**PLIN4, Perilipin-4 in Homo sapiens [Q96Q06]**

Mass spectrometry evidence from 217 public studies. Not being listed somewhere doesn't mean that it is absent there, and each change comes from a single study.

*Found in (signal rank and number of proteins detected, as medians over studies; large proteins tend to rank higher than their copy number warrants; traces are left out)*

  adipocytes; rank 6 of 3700 (2 studies, 4 to 9)
  subcutaneous adipose tissue; rank 14 of 3100 (4 studies, 6 to 41)
  synovial membrane; rank 24 of 7000 (1 study)
  SGBS preadipocytes; rank 21 of 2600 (1 study)
  brown adipocytes; rank 29 of 3100 (1 study)
  lymph node perfusate; rank 23 of 1500 (1 study)
  visceral adipose tissue; rank 36 of 2300 (3 studies, 7 to 110)
  left atrium; rank 80 of 5300 (1 study)
  right atrium; rank 91 of 5200 (2 studies, 87 to 95)
  mammary gland; rank 62 of 950 (1 study)
  cultured adipocytes; rank 160 of 6000 (1 study)
  colon submucosa/wall; rank 130 of 3000 (1 study)
  soleus muscle; rank 160 of 4700 (2 studies, 51 to 280)
  coronary artery; rank 110 of 880 (1 study)
  breast; rank 180 of 2300 (6 studies, 20 to 530)
  tumor; rank 320 of 6200 (1 study)
  muscle-tendon tissue; rank 230 of 3000 (1 study)
  urothelial cells; rank 440 of 7500 (1 study)
  left ventricle myocardium; rank 280 of 2700 (3 studies, 220 to 1100)
  urothelial cells (Homo sapiens with BK polyomavirus); rank 470 of 7500 (1 study)
  left ventricle; rank 410 of 5000 (5 studies, 90 to 1700)
  Hep3B2.1-7 cells; rank 480 of 6600 (1 study)
  right ventricle myocardium; rank 310 of 2600 (1 study)
  heart left ventricle; rank 350 of 3100 (5 studies, 120 to 430)
  peritoneum; rank 110 of 320 (1 study)
  thoracic aorta; rank 520 of 6800 (1 study)
  right atrial appendage; rank 420 of 3900 (1 study)
  intestine; rank 320 of 2200 (1 study)
  skeletal muscle interstitial fluid; rank 140 of 380 (1 study)
  interventricular septum; rank 520 of 5400 (1 study)
  melanoma; rank 560 of 6100 (2 studies, 200 to 930)
  skeletal muscle; rank 340 of 2100 (17 studies, middle half 230 to 540)
  dermis; rank 260 of 810 (1 study)
  skull bone marrow; rank 610 of 4300 (1 study)
  skeletal muscle fibers; rank 440 of 2200 (7 studies, 200 to 610)
  left atrial appendage; rank 480 of 2200 (1 study)
  myocardium; rank 560 of 2800 (1 study)
  sonicate fluid; rank 470 of 1900 (2 studies, 410 to 530)
  sural nerve; rank 330 of 920 (1 study)
  pericytes (Homo sapiens with Severe acute respiratory syndrome coronavirus 2); rank 900 of 6500 (1 study)
  pericytes (Homo sapiens with Human immunodeficiency virus 1 with Severe acute respiratory syndrome coronavirus 2); rank 930 of 6500 (1 study)
  heart; rank 690 of 3500 (4 studies, 540 to 1900)
  type 1 skeletal muscle fibers; rank 520 of 1900 (1 study)
  drain fluid; rank 460 of 1500 (1 study)
  hCMEC/D3 cells; rank 800 of 3200 (1 study)
  testis; rank 1100 of 5700 (1 study)
  BT-20 cells; rank 1400 of 8100 (1 study)
  type 2 skeletal muscle fibers; rank 690 of 1900 (1 study)
  outer annulus fibrosus; rank 620 of 1500 (1 study)
  iris; rank 850 of 2800 (1 study)
  breast tumor; rank 1000 of 3900 (4 studies, 280 to 2600)
  skull; rank 1100 of 4200 (2 studies, 720 to 1400)
  pericytes; rank 1300 of 6500 (1 study)
  appendix; rank 740 of 2000 (1 study)
  retinal pigment epithelium; rank 1500 of 7100 (1 study)
  colon; rank 910 of 2700 (3 studies, 140 to 1700)
  surgical drain fluid; rank 720 of 1700 (1 study)
  PSN1 cells; rank 1700 of 8900 (1 study)
  seminal vesicle; rank 770 of 1800 (1 study)
  MKN45 cells; rank 910 of 2400 (1 study)
  skin; rank 1100 of 3400 (9 studies, middle half 200 to 1500)
  infrarenal aorta; rank 910 of 2300 (1 study)
  lung; rank 1600 of 5900 (2 studies, 280 to 2900)
  mitral valve; rank 1100 of 3000 (1 study)
  DAOY cells; rank 1800 of 7000 (1 study)
  vertebra; rank 1700 of 5700 (1 study)
  esophagus; rank 1300 of 3400 (1 study)
  liver spheroids; rank 1800 of 5900 (1 study)
  pancreatic stroma; rank 1700 of 5300 (1 study)
  melanoma tumor; rank 1200 of 2700 (1 study)
  Burkitt lymphoma tumor; rank 1700 of 4900 (1 study)
  prostate; rank 1200 of 2500 (1 study)
  cerebral cortex; rank 1900 of 5600 (1 study)
  femoral artery; rank 1500 of 3600 (1 study)
  hepatocytes; rank 1700 of 4500 (5 studies, 1100 to 2700)
  Capan-2 cells; rank 1200 of 2200 (1 study)
  liver; rank 1800 of 4800 (10 studies, middle half 1700 to 2200)
  iPSC-derived retinal pigment epithelium; rank 2200 of 7600 (1 study)
  mural thrombus; rank 1100 of 1700 (1 study)
  urinary bladder; rank 1800 of 4600 (1 study)
  anus; rank 1300 of 2600 (1 study)
  pelvis bone marrow; rank 2000 of 5500 (1 study)
  hippocampus; rank 1700 of 4100 (1 study)
  metastatic pancreatic ductal adenocarcinoma tumor; rank 2300 of 7000 (1 study)
  pelvis; rank 2000 of 5400 (1 study)
  LM3 cells; rank 2000 of 5300 (1 study)
  SNU-423 cells; rank 2200 of 6600 (1 study)
  pancreatic tumor; rank 2600 of 8200 (2 studies, 1400 to 3800)
  hepatocyte spheroids; rank 1800 of 3400 (2 studies, 1600 to 1900)
  OECM-1 cells; rank 2500 of 6700 (1 study)
  exocrine pancreas parenchyma; rank 2300 of 5900 (1 study)
  HepaRG cells; rank 1500 of 2400 (1 study)
  adrenal gland; rank 2400 of 5600 (2 studies, 1200 to 3700)
  HT-29 cells; rank 3100 of 9100 (3 studies, 2400 to 3800)
  colon mucosa; rank 2200 of 4200 (3 studies, 490 to 2900)
  occipital artery; rank 2200 of 4200 (1 study)
  renal proximal tubular epithelial cells; rank 3000 of 7500 (1 study)
  gastric cancer cell lines; rank 3000 of 7500 (1 study)
  ovarian tumor; rank 3100 of 8100 (2 studies, 1300 to 4900)
  PC-3 cells; rank 3100 of 7500 (5 studies, 1500 to 4300)
  temporal artery; rank 2500 of 4200 (1 study)
  renal proximal tubular epithelial cells (Homo sapiens with BK polyomavirus); rank 3300 of 7500 (1 study)
  mesenchymal stem cells; rank 3000 of 6300 (1 study)
  vertebra bone marrow; rank 2900 of 5400 (1 study)
  LS174T cells; rank 3000 of 6000 (1 study)
  NCI-H1975 cells; rank 3500 of 7900 (1 study)
  pancreas; rank 2600 of 4200 (2 studies, 1200 to 3900)
  substantia nigra; rank 2900 of 5200 (1 study)
  head and neck squamous cell carcinoma tumor; rank 3900 of 9200 (1 study)
  HLE-B3 cells; rank 2900 of 4600 (1 study)
  GP2d cells; rank 3400 of 6200 (1 study)
  glioblastoma; rank 3600 of 6200 (2 studies, 870 to 6200)
  SK-MEL-2 cells; rank 3700 of 6600 (1 study)
  A549-ACE2 cells (Homo sapiens with Severe acute respiratory syndrome-related coronavirus); rank 3300 of 4800 (1 study)
  pancreatic neuroendocrine neoplasm; rank 3900 of 7000 (1 study)
  bone marrow plasma cells; rank 3700 of 5900 (1 study)
  cervical squamous cell carcinoma cells; rank 3900 of 6300 (1 study)
  pancreatic cancer cells; rank 4000 of 6300 (1 study)
  PANC-1 cells; rank 4100 of 6200 (2 studies, 3700 to 4500)
  HCCLM3 cells; rank 4000 of 5800 (1 study)
  Mast97 cells; rank 4800 of 8700 (1 study)
  Huh7 cells; rank 5400 of 11000 (1 study)
  Merkel cell carcinoma xenograft tumor (Homo sapiens with Mus musculus); rank 5400 of 11000 (1 study)
  MCF10A cells; rank 4800 of 8300 (2 studies, 4300 to 5300)
  white matter; rank 4400 of 6900 (1 study)
  HCT116 cells; rank 5500 of 11000 (1 study)
  MAST109 cells; rank 5000 of 8700 (1 study)
  colorectal tumor; rank 4800 of 8000 (2 studies, 4200 to 5500)
  prefrontal cortex; rank 5000 of 8500 (1 study)
  SH-SY5Y cells; rank 5100 of 8700 (1 study)
  SUM159PT cells; rank 4300 of 6400 (2 studies, 3700 to 4900)
  KCNR cells; rank 5100 of 8700 (1 study)
  LS180 cells; rank 6300 of 11000 (1 study)

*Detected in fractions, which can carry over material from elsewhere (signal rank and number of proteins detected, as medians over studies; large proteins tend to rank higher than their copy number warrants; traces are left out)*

  adipocytes, mitochondria; rank 1 of 2000 (1 study)
  bone marrow, extracellular vesicles; rank 17 of 950 (1 study)
  breast adipose tissue, extracellular vesicles; rank 38 of 2300 (1 study)
  SUM159PT cells, lipid droplets; rank 33 of 620 (1 study)
  omentum, extracellular matrix; rank 59 of 730 (1 study)
  adipocytes, culture medium; rank 110 of 1600 (1 study)
  appendix, lysosome-enriched fraction; rank 140 of 2100 (1 study)
  adipocytes, extracellular vesicles; rank 110 of 920 (1 study)
  kidney machine perfusate, depleted of abundant proteins; rank 130 of 600 (1 study)
  angular gyrus, sarkosyl-insoluble fraction; rank 550 of 7500 (1 study)
  Brodmann area 39 cortex, sarkosyl-insoluble fraction; rank 230 of 1200 (1 study)
  hippocampus, lysis buffer extract; rank 440 of 4300 (1 study)
  skeletal muscle, mitochondria-enriched fraction; rank 280 of 1100 (1 study)
  hippocampus, RIPA buffer extract; rank 560 of 4200 (1 study)
  blood plasma, depleted of abundant proteins; rank 560 of 2200 (1 study)

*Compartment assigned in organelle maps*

  cytosol; SGBS adipocytes, SGBS preadipocytes

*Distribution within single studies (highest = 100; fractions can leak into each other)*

  HCC1187 cells 100, HCC1937 cells 67, HCC1569 cells 15, BT-549 cells 11, down to LCC2 cells 7
  BT-20 cells 100, CAL-51 cells 22, HCC38 cells 17, HCC1419 cells 16, down to T47D cells 9
  HT-29 cells 100, induced pluripotent stem cells 23, RKO cells 17
  adipocytes 100, white adipose tissue 88, stromal vascular fraction 2

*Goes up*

  angular gyrus of human brain, sarkosyl-insoluble fraction | Alzheimer's disease vs age-matched controls | 1.5x (n=44)
  human ASC/TERT1 adipose-derived mesenchymal stem cells carrying an empty vector | osteogenic induction for 14 days vs growth medium (day 0), mock control cells | 8.2x (n=3)
  human ASC/TERT1 adipose-derived mesenchymal stem cells carrying a control shRNA vector | osteogenic induction for 14 days vs growth medium (day 0), control shRNA cells | 3.1x (n=3)
  human bone marrow-derived mesenchymal stromal cells expanded in culture | adipogenic differentiation (14 days) vs undifferentiated | quantified only in Adipocytes (n=5)
  normal human dermal fibroblasts cultured in vitro | conversion into adipocyte-like cells vs non-converted fibroblasts | quantified only in Adipocyte-like (n=6)
  adipocytes differentiated in culture from stromal vascular fraction cells of human subcutaneous adipose tissue | rosiglitazone vs solvent control | 110x (n=7)
  FACS-sorted erythroid cells from in vitro differentiation of human CD34+ hematopoietic stem and progenitor cells | orthochromatic stage vs polychromatophilic stage | 5.7x (n=4)
  esophageal biopsies from humans | Barrett's esophagus vs normal esophagus | 4.7x (n=5)
  NP-40-soluble fraction of human IMR90 lung fibroblasts | replicative senescent vs proliferative | quantified only in Senescent (n=4)
  NP-40-soluble fraction of human IMR90 lung fibroblasts | replicative senescent vs proliferative, both ATP-supplemented | quantified only in Senescent ATP (n=4)
  total lysate of human IMR90 lung fibroblasts | replicative senescent vs proliferative | quantified only in Senescent (n=4)
  human K029A melanoma cells | chronic BRAF-inhibitor resistant vs parental, both DMSO-treated | 9.8x (n=3)
  3D primary human hepatocyte liver spheroids | free fatty acids vs normal medium | 1.6x (n=6)
  human mesenchymal stem cells during induced adipogenic differentiation | day 2 vs day 0 of adipogenic induction, no inhibitor | 8.9x (n=3)
  human PANC-1 pancreatic cancer cells | RMC-7977 (168 h) vs DMSO | 3.1x (n=3)
  human PC3 cells | compound T (48 h) vs DMSO | 4.3x (n=3)
  human PC-3 prostate cancer cells | β-boswellic acid (50 µM, 48 h) vs untreated | 1.6x (n=3)
  in vitro differentiated human SGBS adipocytes | rosiglitazone vs DMSO (4 days) | 1.9x (n=4)
  in vitro differentiated human SGBS adipocytes | 10 µM BPS vs DMSO (4 days) | 1.6x (n=4)
  in vitro differentiated human SGBS adipocytes | 10 µM TBBPS vs DMSO (4 days) | 2.4x (n=4)
  in vitro differentiated human SGBS adipocytes | 10 µM TCBPS vs DMSO (4 days) | 2x (n=4); this study has 3 more such comparisons
  full-thickness skin biopsies from leg wounds of healthy older adults | 2 days after wounding vs 1 day after wounding | 2.1x (n=14)
  visceral abdominal adipose tissue of adults | severe obesity vs non-obese controls | 2.1x (n=16)
  human WERI-RB1 retinoblastoma cells | etoposide-resistant WERI-ETOR vs parental WERI-RB1 | quantified only in WERI-ETOR (n=5)

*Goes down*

  adrenal gland tissue from children | adrenocortical tumour vs normal adrenal tissue | 2.4x (n=32)
  surgically resected breast tissue from patients with triple-negative breast cancer | triple-negative breast tumor vs matched adjacent non-tumor tissue | 22x (n=9)
  colon tissue from colorectal cancer patients | colorectal cancer tumor vs adjacent normal tissue | 5.2x (n=45)
  colorectal adenocarcinoma tissue of colorectal cancer patients vs colonic mucosa of colorectal cancer patients | colorectal adenocarcinoma vs matched benign colonic mucosa | 5.1x (n=15)
  liver tissue from patients with hepatocellular carcinoma | hepatocellular carcinoma tumor vs adjacent non-tumor tissue | 2.5x (n=124)
  liver tissue of hepatocellular carcinoma patients | hepatocellular carcinoma tumor vs matched adjacent non-tumor tissue | 5.8x (n=8)
  liver tissue of patients with metastatic colorectal cancer vs colon tissue of patients with metastatic colorectal cancer | liver metastasis vs normal adjacent colon mucosa | 10x (n=4)
  human MDA-MB-231 triple-negative breast cancer cells | TR-57 (150 nM, 48 h) vs DMSO vehicle | 1.8x (n=11)
  human induced pluripotent stem cell-derived retinal pigment epithelium monolayers | 12 h after enzymatic dissociation vs undissociated monolayer | 1.4x (n=3)
  human induced pluripotent stem cell-derived retinal pigment epithelium monolayers | 48 h after enzymatic dissociation vs undissociated monolayer | 2.4x (n=3)
  in vitro differentiated human SGBS adipocytes | 10 µM TBBPA vs DMSO (8 days) | 1.6x (n=4)
  tissue-engineered human veins | reconditioning with whole blood vs decellularized | 1.6x (n=15)

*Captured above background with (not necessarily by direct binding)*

  neutravidin pull-downs of biotinylated proteins from human adipocytes differentiated in culture from adipose-derived progenitor cells | PLIN1-APEX2 labeling vs negative control without H2O2, both with forskolin | 370x (n=3)
  streptavidin pull-downs of biotinylated proteins from SGTA-knockout human HepG2 cells expressing BioID2 fusions | wild-type SGTA-BioID2 vs Myc-BioID2 | quantified only in SGTA wild-type (n=3)

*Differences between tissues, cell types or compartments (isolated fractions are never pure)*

  Homo sapiens extracellular vesicles | adipocyte-fraction EVs vs stromal vascular fraction EVs | 16x higher (n=11)
  Homo sapiens | primary adipocytes vs stromal vascular fraction | 43x higher (n=7)
  Homo sapiens | HT-29 cells vs iPSCs | 4.3x higher (n=3)
  Homo sapiens | skull vs pelvis | 1.7x higher (n=15)
  Homo sapiens | subacromial bursa vs supraspinatus tendon | 4.9x higher (n=7)
  Homo sapiens | type 2 vs type 1 fibres, before training | 1.5x lower (n=4)
  Homo sapiens | whole adipose tissue vs stromal vascular fraction | 39x higher (n=7)

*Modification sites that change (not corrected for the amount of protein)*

  S1093 phosphorylation (Q96Q06): differentiated human SGBS adipocytes at day 12 | 2 µM rosiglitazone vs solvent control | 50x higher (n=4)
  S252 and/or T912 phosphorylation (Q96Q06): differentiated human SGBS adipocytes at day 12 | 2 µM rosiglitazone vs solvent control | 15x higher (n=4)
  S404 phosphorylation (Q96Q06): differentiated human SGBS adipocytes at day 12 | 2 µM rosiglitazone vs solvent control | quantified only in rosiglitazone (n=4)
  T1094 phosphorylation (Q96Q06): differentiated human SGBS adipocytes at day 12 | 2 µM rosiglitazone vs solvent control | 42x higher (n=4)